**CE 20:4**

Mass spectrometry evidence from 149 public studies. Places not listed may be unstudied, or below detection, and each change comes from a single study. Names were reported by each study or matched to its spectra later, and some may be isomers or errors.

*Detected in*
- blood plasma (Homo sapiens)	24 studies
- liver (Mus musculus)	13 studies
- blood plasma (Mus musculus)	12 studies
- blood serum (Homo sapiens)	7 studies
- feces (Homo sapiens)	6 studies
- heart (Mus musculus)	5 studies
- bone marrow-derived macrophages (Mus musculus)	4 studies
- cerebral cortex (Mus musculus)	4 studies
- kidney (Mus musculus)	3 studies
- blood plasma (Rattus norvegicus)	3 studies
- breast cancer cell lines (Homo sapiens)	2 studies
- kidney cancer cell lines (Homo sapiens)	2 studies
- liver cancer cell lines (Homo sapiens)	2 studies
- prostate cancer cell lines (Homo sapiens)	2 studies
- stomach cancer cell lines (Homo sapiens)	2 studies
- thyroid cancer cells (Homo sapiens)	2 studies
- urinary tract cancer cells (Homo sapiens)	2 studies
- HEK293 cells (Homo sapiens)	2 studies
- urine (Homo sapiens)	2 studies
- liver (Homo sapiens)	2 studies
- MIA PaCa-2 cells (Homo sapiens)	2 studies
- iPSC-derived microglia (Homo sapiens)	2 studies
- Hep3B cells (Homo sapiens)	2 studies
- brain (Mus musculus)	2 studies
- feces (Mus musculus)	2 studies
- skeletal muscle (Mus musculus)	2 studies
- sciatic nerve (Mus musculus)	2 studies
- cecal contents (Mus musculus)	2 studies
- basal ganglia (Mus musculus)	2 studies
- cerebellum (Mus musculus)	2 studies
- hippocampus (Mus musculus)	2 studies
- hypothalamus (Mus musculus)	2 studies
- medulla (Mus musculus)	2 studies
- midbrain (Mus musculus)	2 studies
- olfactory bulb (Mus musculus)	2 studies
- pons (Mus musculus)	2 studies
- thalamus (Mus musculus)	2 studies
- liver tumor (Mus musculus)	2 studies
- blood serum (Mus musculus)	2 studies
- liver (Rattus norvegicus)	2 studies
- feces (microbial community with Homo sapiens)	2 studies
- eggs (Aedes albopictus)	1 study
- blood plasma (Bos taurus)	1 study
- follicular fluid (Bos taurus)	1 study
- blood serum (Bos taurus)	1 study
- duodenum (Canis lupus familiaris)	1 study
- ileum (Canis lupus familiaris)	1 study
- blood plasma (Canis lupus familiaris)	1 study
- 17CM98 cells (Canis lupus familiaris)	1 study
- Abram cells (Canis lupus familiaris)	1 study
- Angus cells (Canis lupus familiaris)	1 study
- Bliley cells (Canis lupus familiaris)	1 study
- C2 cells (Canis lupus familiaris)	1 study
- CML6M cells (Canis lupus familiaris)	1 study
- CMT12 cells (Canis lupus familiaris)	1 study
- CMT27 cells (Canis lupus familiaris)	1 study
- CTAC cells (Canis lupus familiaris)	1 study
- D17 cells (Canis lupus familiaris)	1 study
- DH82 cells (Canis lupus familiaris)	1 study
- Den-HSA cells (Canis lupus familiaris)	1 study
- Gracie cells (Canis lupus familiaris)	1 study
- HMPOS cells (Canis lupus familiaris)	1 study
- Kinsey cells (Canis lupus familiaris)	1 study
- Moresco cells (Canis lupus familiaris)	1 study
- OS24 cells (Canis lupus familiaris)	1 study
- OSA8 cells (Canis lupus familiaris)	1 study
- SB cells (Canis lupus familiaris)	1 study
- Tyler1 cells (Canis lupus familiaris)	1 study
- Yamane cells (Canis lupus familiaris)	1 study
- whole body (Haemonchus contortus)	1 study
- autonomic ganglia cancer cell lines (Homo sapiens)	1 study
- biliary tract cancer cell lines (Homo sapiens)	1 study
- bone cancer cell lines (Homo sapiens)	1 study
- central nervous system cancer cell lines (Homo sapiens)	1 study
- endometrium cancer cell lines (Homo sapiens)	1 study
- haematopoietic and lymphoid cancer cell lines (Homo sapiens)	1 study
- large intestine cancer cell lines (Homo sapiens)	1 study
- lung cancer cell lines (Homo sapiens)	1 study
- esophagus cancer cell lines (Homo sapiens)	1 study
- ovary cancer cell lines (Homo sapiens)	1 study
- pancreas cancer cell lines (Homo sapiens)	1 study
- pleura cancer cell lines (Homo sapiens)	1 study
- salivary gland cancer cell lines (Homo sapiens)	1 study
- skin cancer cell lines (Homo sapiens)	1 study
- soft tissue cancer cell lines (Homo sapiens)	1 study
- upper aerodigestive tract cancer cell lines (Homo sapiens)	1 study
- bronchoalveolar lavage fluid (Homo sapiens)	1 study
- Huh-7 Lok cells (Homo sapiens)	1 study
- GSC 8-11 cells (Homo sapiens)	1 study
- pancreatic cyst fluid (Homo sapiens)	1 study
- skeletal muscle (Homo sapiens)	1 study
- muscle (Homo sapiens)	1 study
- AML cell lines (Homo sapiens)	1 study
- B-cell lymphoma cell lines (Homo sapiens)	1 study
- CML cell lines (Homo sapiens)	1 study
- Ewing sarcoma cell lines (Homo sapiens)	1 study
- T-cell ALL cell lines (Homo sapiens)	1 study
- T-cell lymphoma cell lines (Homo sapiens)	1 study
- bile duct cancer cell lines (Homo sapiens)	1 study
- chondrosarcoma cell lines (Homo sapiens)	1 study
- colorectal cancer cell lines (Homo sapiens)	1 study
- endometrial cancer cell lines (Homo sapiens)	1 study
- esophageal cancer cell lines (Homo sapiens)	1 study
- giant cell tumor cells (Homo sapiens)	1 study
- glioma cells (Homo sapiens)	1 study
- NSCLC cell lines (Homo sapiens)	1 study
- small cell lung cancer cells (Homo sapiens)	1 study
- Burkitt lymphoma cell lines (Homo sapiens)	1 study
- diffuse large B-cell lymphoma cell lines (Homo sapiens)	1 study
- Hodgkin lymphoma cell lines (Homo sapiens)	1 study
- medulloblastoma cell lines (Homo sapiens)	1 study
- melanoma cell lines (Homo sapiens)	1 study
- mesothelioma cell lines (Homo sapiens)	1 study
- multiple myeloma cells (Homo sapiens)	1 study
- neuroblastoma cell lines (Homo sapiens)	1 study
- osteosarcoma cell lines (Homo sapiens)	1 study
- ovarian cancer cell lines (Homo sapiens)	1 study
- pancreatic cancer cell lines (Homo sapiens)	1 study
- soft tissue sarcoma cells (Homo sapiens)	1 study
- upper aerodigestive cancer cells (Homo sapiens)	1 study
- K562 cells (Homo sapiens)	1 study
- tongue (Homo sapiens)	1 study
- subcutaneous adipose tissue (Homo sapiens)	1 study
- visceral adipose tissue (Homo sapiens)	1 study
- jejunum lumen (Homo sapiens)	1 study
- prostate (Homo sapiens)	1 study
- 22Rv1 cells (Homo sapiens)	1 study
- bone (Homo sapiens)	1 study
- adipose stem cells (Homo sapiens)	1 study
- HEK293T cells (Homo sapiens)	1 study
- superior frontal grey matter (Homo sapiens)	1 study
- superior frontal white matter (Homo sapiens)	1 study
- superior parietal grey matter (Homo sapiens)	1 study
- superior parietal white matter (Homo sapiens)	1 study
- thyroid (Homo sapiens)	1 study
- A375 cells (Homo sapiens)	1 study
- hippocampus (Homo sapiens)	1 study
- umbilical cord blood plasma (Homo sapiens)	1 study
- aortic valve (Homo sapiens)	1 study
- U2OS cells (Homo sapiens)	1 study
- MCF-7 cells (Homo sapiens)	1 study
- T-47D cells (Homo sapiens)	1 study
- A549 cells (Homo sapiens)	1 study
- PANC-1 cells (Homo sapiens)	1 study
- frontal cortex (Homo sapiens)	1 study
- blood (Homo sapiens)	1 study
- dorsolateral prefrontal cortex (Homo sapiens)	1 study
- HT-1080 cells (Homo sapiens)	1 study
- microglia (Homo sapiens)	1 study
- C2C12 cells (Mus musculus)	1 study
- adrenal gland (Mus musculus)	1 study
- eye (Mus musculus)	1 study
- small intestine (Mus musculus)	1 study
- testis (Mus musculus)	1 study
- dorsal root ganglion (Mus musculus)	1 study
- entorhinal cortex (Mus musculus)	1 study
- primary visual cortex (Mus musculus)	1 study
- lung airways (Mus musculus)	1 study
- retina (Mus musculus)	1 study
- ear skin (Mus musculus)	1 study
- blood serum (Mus musculus with Toxoplasma gondii)	1 study
- inguinal adipose tissue (Mus musculus)	1 study
- perigonadal adipose tissue (Mus musculus)	1 study
- lung (Mus musculus)	1 study
- bone marrow myeloid cells (Mus musculus)	1 study
- heart ventricle (Mus musculus)	1 study
- mPDAC1 cells (Mus musculus)	1 study
- pancreatic tumor cancer cells (Mus musculus)	1 study
- pancreatic cancer cells (Mus musculus)	1 study
- CD4+ T cells (Mus musculus)	1 study
- portal vein plasma (Mus musculus)	1 study
- microglia (Mus musculus)	1 study
- cortex (Mus musculus)	1 study
- white adipose tissue (Myotis lucifugus)	1 study
- leaf (Ocimum basilicum)	1 study
- supraspinatus muscle (Rattus norvegicus)	1 study
- distal colon (Rattus norvegicus)	1 study
- colon (Rattus norvegicus)	1 study
- intestinal neoplasm (Rattus norvegicus)	1 study
- blood serum (Rattus norvegicus)	1 study
- hippocampus (Rattus norvegicus)	1 study
- heart (Rattus norvegicus)	1 study
- kidney (Rattus norvegicus)	1 study
- lung (Rattus norvegicus)	1 study

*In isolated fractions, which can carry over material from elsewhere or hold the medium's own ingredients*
- frontal cortex, extracellular vesicles (Homo sapiens)	2 studies
- corpus luteum, lipid droplets (Bos taurus)	1 study
- blood plasma, HDL (Homo sapiens)	1 study
- SH-SY5Y cells, endolysosomes (Homo sapiens)	1 study
- blood plasma, lipoprotein fractions (Mus musculus)	1 study
- kidney cortex, mitochondria (Rattus norvegicus)	1 study

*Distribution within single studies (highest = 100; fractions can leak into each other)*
- Mus musculus: olfactory bulb 100, thalamus 96, hypothalamus 76, pons 72, down to medulla 35

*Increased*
- tricuspid aortic valve tissue from female patients with fibro-calcific aortic valve disease | fibrotic vs mildly diseased section | 4.1x (n=6)
- tricuspid aortic valve tissue from female patients with fibro-calcific aortic valve disease | calcific vs mildly diseased section | 3.8x (n=6)
- tricuspid aortic valve tissue from male patients with fibro-calcific aortic valve disease | calcific vs mildly diseased section | 1.8x (n=8)
- bicuspid aortic valve tissue from female patients with fibro-calcific aortic valve disease | calcific vs mildly diseased section | 3.9x (n=4)
- bicuspid aortic valve tissue from male patients with fibro-calcific aortic valve disease | calcific vs mildly diseased section | 2.8x (n=4)
- plasma of obese postmenopausal breast cancer survivors on the Ornish diet weight-loss program | 6 months vs baseline on the Ornish diet | 1.9x (n=10)
- blood plasma of male C57BL/6 mice | high-fat diet vs control diet, at 16 weeks | 1.9x (n=10)
- plasma of C57BL/6J mice from Jackson Laboratory | high-fat diet with placebo vs chow diet | 1.7x (n=3)
- plasma of 129S1/SvImJ mice from Jackson Laboratory | high-fat diet with placebo vs chow diet | 1.6x (n=4)
- plasma of 129S6/SvEvTac mice from Taconic Farms | high-fat diet with placebo vs chow diet | 1.8x (n=4)
- plasma of mice bearing WM3311 human melanoma xenografts | long-chain triglyceride ketogenic diet vs control diet | 3.1x (n=10)
- plasma of mice bearing WM3311 human melanoma xenografts | LCT-MCT ketogenic diet vs control diet | 2x (n=10)
- plasma of mice bearing WM47 human melanoma xenografts | long-chain triglyceride ketogenic diet vs control diet | 1.9x (n=7)
- plasma of mice bearing WM47 human melanoma xenografts | LCT-MCT ketogenic diet vs control diet | 1.7x (n=7)
- bone marrow-derived macrophages from male C57BL/6J mice | acetylated LDL preload vs untreated | 210x (n=4)
- bone marrow-derived macrophages from male C57BL/6J mice | TLR3 ligand (48 h) vs untreated | 8.7x (n=4)
- bone marrow-derived macrophages from male C57BL/6J mice | TLR4 ligand (48 h) vs untreated | 3x (n=4)
- bone marrow-derived macrophages differentiated in culture from C57BL/6J mice | TLR2 ligand (24 h) vs untreated | 1.6x (n=4)
- bone marrow-derived macrophages differentiated in culture from C57BL/6J mice | TLR3 ligand (24 h) vs untreated | 5.2x (n=4)
- bone marrow-derived macrophages differentiated in culture from C57BL/6J mice | TLR4 ligand (24 h) vs untreated | 2.5x (n=4)
- bone marrow-derived macrophages differentiated in culture from C57BL/6J mice | TLR7 ligand (24 h) vs untreated | 2.3x (n=4); this study has 3 more such comparisons
- bone marrow-derived macrophages from C57BL/6J mice | TLR3 ligand (48 h) vs untreated, wild type | 5.6x (n=3)
- bone marrow-derived macrophages from C57BL/6J mice | TLR4 ligand (48 h) vs untreated, wild type | 1.9x (n=4)
- bone marrow-derived macrophages from C57BL/6J mice | TLR3 ligand (48 h) vs untreated, TRIF knockout | 1.7x (n=4)
- bone marrow-derived macrophages from C57BL/6J mice | TLR3 ligand (48 h) vs untreated | 7.2x (n=4)
- bone marrow-derived macrophages from C57BL/6J mice | TLR4 ligand (48 h) vs untreated | 1.6x (n=4)
- bone marrow-derived macrophages from C57BL/6J mice | TLR4 ligand (48 h) vs untreated, in MyD88 knockout | 1.5x (n=4)
- bone marrow-derived macrophages from C57BL/6J mice, wild-type | TLR3 ligand vs untreated | 3.1x (n=4)
- bone marrow-derived macrophages from C57BL/6J mice, wild-type | TLR4 ligand plus interferon-gamma vs untreated | 2.6x (n=4)
- bone marrow-derived macrophages from C57BL/6J mice, IFNAR knockout | TLR4 ligand plus interferon-gamma vs untreated, in IFNAR knockout cells | 1.9x (n=4)
- cecal contents of 129S6/SvEvTac mice | high-fat diet (placebo water) vs chow diet | 6.8x (n=4)
- cecal contents of C57BL/6J mice | high-fat diet (placebo water) vs chow diet | 9x (n=3)
- ear skin of mice at 10 weeks of age | Spade vs wild type at 10 weeks | 4.2x (n=3)
- human stool samples | Crohn's disease vs non-IBD controls | 2.6x (n=56)
- human feces | colorectal cancer vs healthy controls | 10x (n=30)
- left ventricle heart tissue of mice | infarct region 24 h after ischemia/reperfusion vs sham control | 6.1x (n=6)
- left ventricle heart tissue of mice | infarct region 3 days after ischemia/reperfusion vs sham control | 4.3x (n=6)
- left ventricle heart tissue of mice | infarct region 7 days after ischemia/reperfusion vs sham control | 3.8x (n=6)
- left ventricle heart tissue of mice | border region 24 h after ischemia/reperfusion vs sham control | 3.1x (n=6)
- left ventricle heart tissue of mice | border region 3 days after ischemia/reperfusion vs sham control | 4.4x (n=6)
- liver of adult male C57BL/6N mice | high fat diet vs control diet, both PBS injected | 3.3x (n=4)
- liver of adult male C57BL/6 mice | high-fat diet for mother and offspring vs control diet for both | 2.6x (n=4)
- liver of TgL and TgLC transgenic mice injected with tamoxifen | TgLC (tamoxifen-induced LIF) vs TgL control, both fasted | 1.7x (n=8)
- liver of Ldlr-/- mice | myriocin vs no myriocin, both on trans-fatty-acid high-fat diet | 3.8x (n=10)
- human MCF-7 breast cancer cells | giredestrant plus palbociclib (7 days) vs DMSO | 1.8x (n=4)
- FACS-sorted microglia from brains of mice | APP knock-in vs no APP knock-in, wild-type Gpr34, 8 months old | 1.9x (n=10)
- FACS-sorted microglia from brains of mice | APP knock-in vs no APP knock-in, wild-type Gpr34, 16 months old | 8.5x (n=6)
- thioglycollate-elicited peritoneal macrophages of male mice | high cholesterol/high fat diet vs normal diet, both wild type | 20x (n=9)
- thioglycollate-elicited peritoneal macrophages of male mice | Ldlr knockout vs wild type, both on normal diet | 13x (n=9)
- human T-47D breast cancer cells | giredestrant plus palbociclib (7 days) vs DMSO | 1.6x (n=4)
- human U2OS osteosarcoma cells expressing Dmr-PERK | dimerizer (24 h) vs untreated | 1.7x (n=3)

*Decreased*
- plasma of 36-week-old non-obese diabetic (NOD) mice | diabetic (type 1 diabetes) vs non-diabetic | 1.6x (n=30)
- blood plasma of male C57BL/6 mice | diet reversal to 10% fat vs continued high-fat diet, both with streptozotocin, at 24 weeks | 1.7x (n=9)
- blood plasma from adult patients undergoing surgery | cirrhosis vs normal liver histology | 5.1x (n=20)
- blood plasma of fasted adult Beagle dogs in the tetracosactide study | tetracosactide (25 weeks) vs before treatment | 2.3x (n=6)
- blood plasma of 26-week-old female mice | alkylglycerol diet vs standard chow, in non-transgenic mice | 2x (n=11)
- blood plasma of adult male FVB/NJ mice | streptozotocin-induced diabetes (16 weeks) vs non-diabetic vehicle | 1.6x (n=6)
- serum of adult mice | TgLC vs TgL mice after tamoxifen, both fasted | 1.8x (n=4)
- bone marrow-derived macrophages from male C57BL/6J mice | TLR4 ligand (48 h) vs no ligand, both preloaded with acetylated LDL | 1.9x (n=4)
- bone marrow-derived macrophages from male C57BL/6J mice | TLR9 ligand (48 h) vs no ligand, both preloaded with acetylated LDL | 1.8x (n=4)
- bone marrow-derived macrophages from C57BL/6J mice, IFNAR knockout | interferon-gamma vs untreated, in IFNAR knockout cells | 1.6x (n=4)
- bone marrow-derived macrophages from C57BL/6J mice, IFNAR knockout | TLR4 ligand vs untreated, in IFNAR knockout cells | 1.7x (n=4)
- bone marrow-derived macrophages from mice | LPS plus IFNγ vs untreated | 20x (n=4)
- brain of 8-10 week old male C57BL/6J mice | Fads2 knockout vs wild type | 2.6x (n=3)
- eye of 8-10 week old male C57BL/6J mice | Fads2 knockout vs wild type | 6.6x (n=3)
- stool of healthy adult volunteers | vegan diet vs omnivore diet | 2.2x (n=8)
- hearts (ventricles) of adult male FVB/N mice | swim training (4 weeks) vs non-swimming | 2x (n=6)
- left ventricle heart tissue of mice | border region 3 h after ischemia/reperfusion vs sham control | 3.1x (n=6)
- ventricles of 26-week-old female mice | alkylglycerol diet vs standard chow, in dilated cardiomyopathy | 1.6x (n=7)
- human Hep3B cells expressing wild-type PNPLA3 | oleic acid (24 h) vs basal medium, in wild-type PNPLA3 cells | 1.8x (n=12)
- human K562 cells | 1000 nM methotrexate (24 h) vs vehicle | 2.7x (n=10)
- kidney of 8-10 week old male C57BL/6J mice | Fads2 knockout vs wild type | 10x (n=3)
- liver of 8-10 week old male C57BL/6J mice | Fads2 knockout vs wild type | 8.4x (n=3)
- liver of female humanized PPARa mice | PFOA vs vehicle | 2.2x (n=6)
- liver of male humanized PPARa mice | PFOA vs vehicle | 3.1x (n=5)
- liver of adult male mice | acute 5% CCl4 vs olive oil control | 2.5x (n=6)
- liver of adult male C57BL/6 mice | macrophage Hif1a knockout vs wild type, maternal high-fat diet and control diet for offspring | 2x (n=5)
- liver of Ldlr-/- mice | trans-fatty-acid vs cis-fatty-acid high-fat diet | 4.2x (n=10)
- KrasG12D; Trp53-null mouse pancreatic ductal adenocarcinoma cells (mPDAC1) cultured in RPMI-1640 | lipid-depleted vs lipid-replete serum, in RPMI | 36x (n=3)
- KrasG12D; Trp53-null mouse pancreatic ductal adenocarcinoma cells (mPDAC1) cultured in TIFM supplemented with 1.149 mM arginine | lipid-depleted vs lipid-replete serum, in TIFM + arginine | 1.5x (n=3)
- skeletal muscle of 8-10 week old male C57BL/6J mice | Fads2 knockout vs wild type | 7.7x (n=3)
- primary human subcutaneous white preadipocytes expanded in culture and differentiated into adipocytes | 3 days after induction of differentiation vs preadipocytes | 16x (n=3)
- subcutaneous white adipose tissue pools from humans | obese vs lean, subcutaneous depot | 2.6x (n=3)
- left supraspinatus muscle of rats | 60 days after rotator cuff tear vs before tear | 5.8x (n=5)
- human T-47D breast cancer cells | giredestrant (1 nM, 7 days) vs DMSO | 1.9x (n=4)
- visceral white adipose tissue pools from humans | obese vs lean, visceral depot | 2.5x (n=3)

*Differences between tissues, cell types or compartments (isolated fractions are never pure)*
- Mus musculus | bone marrow-derived macrophages vs resident peritoneal macrophages | quantified only in Bone marrow macrophage (n=6)
- Mus musculus | bone marrow-derived macrophages vs resident peritoneal macrophages | quantified only in Bone marrow-derived (n=6)
- left ventricle heart tissue of mice | infarct vs remote region 3 days after ischemia/reperfusion | 2.8x higher (n=6)
- Homo sapiens | liver vs pancreas cancer cell lines | 1.7x lower (n=25)
- brain regions of 92-week-old wild-type C57BL/6N mice | olfactory bulb vs cerebral cortex | 2x higher (n=15)